mex-6 – Zinc finger protein mex-6, Caenorhabditis elegans

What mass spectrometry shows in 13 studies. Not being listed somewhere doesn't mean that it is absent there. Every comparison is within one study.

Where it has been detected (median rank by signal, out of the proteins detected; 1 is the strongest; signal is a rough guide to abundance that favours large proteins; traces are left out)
• whole body [no. 2100 of 5200 (3 studies, 2000 to 2800)]
• young adult [no. 2600 of 5400 (1 study)]
• whole organism [no. 2300 of 4000 (4 studies, 1800 to 2800)]
• whole animal [no. 2800 of 5500 (2 studies, 1800 to 3900)]

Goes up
• day 5 vs day 1 of adulthood, wild type — whole adult C. elegans worms — 3.3x (n=4)

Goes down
• day 6 vs day 0, wild type — insoluble protein aggregates from Caenorhabditis elegans — 1.7x (n=3)
• ufd-3 mutant vs wild type — whole Caenorhabditis elegans worms — 1.5x (n=3)
• ncl-1 RNAi vs control RNAi at adult day 12 — whole adult Caenorhabditis elegans worms fed E. coli HT115 — 2x (n=5)

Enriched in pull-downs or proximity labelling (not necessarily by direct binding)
• UV-crosslinked vs non-crosslinked oligo(dT) capture, wild type — oligo(dT) pull-downs from young adult wild-type Caenorhabditis elegans worms — 14x (n=2)
• UV-crosslinked vs non-crosslinked oligo(dT) capture, vhl-1(ok161) mutant — oligo(dT) pull-downs from young adult vhl-1(ok161) mutant Caenorhabditis elegans worms — 21x (n=2)